**Zea mays Legumin-like protein (cl2-1) [Q84TL7]**

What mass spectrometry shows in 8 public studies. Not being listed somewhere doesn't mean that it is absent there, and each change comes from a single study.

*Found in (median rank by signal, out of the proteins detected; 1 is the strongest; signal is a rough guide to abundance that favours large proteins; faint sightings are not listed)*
* root  #140 of 1000 (5 studies, 75 to 200)
* root (Zea mays with Herbaspirillum seropedicae)  #160 of 1000 (1 study)
* leaf  #730 of 1500 (3 studies, 120 to 1200)

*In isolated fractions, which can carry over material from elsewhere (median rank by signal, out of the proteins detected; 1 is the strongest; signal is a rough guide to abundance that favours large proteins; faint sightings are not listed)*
* leaf, depleted of abundant proteins  #290 of 2100 (1 study)

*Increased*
* drought (10 days) vs well-watered, in inbred B73 [RuBisCO-depleted leaf extracts of maize inbred B73]: 3.7-fold (n=3)

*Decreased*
* PEG osmotic stress vs control in tolerant line [leaves of popcorn maize seedlings of the osmotic-tolerant inbred line 1824-2]: 3.5-fold (n=3)
* PEG osmotic stress vs control in sensitive line [leaves of popcorn maize seedlings of the osmotic-sensitive inbred line 1877-3]: 1.9-fold (n=3)
* live vs autoclaved Andropogon inoculum, both under ambient moisture [roots of greenhouse-grown maize plants inoculated with Andropogon virginicus soil rhizobiota]: 1.5-fold (n=3)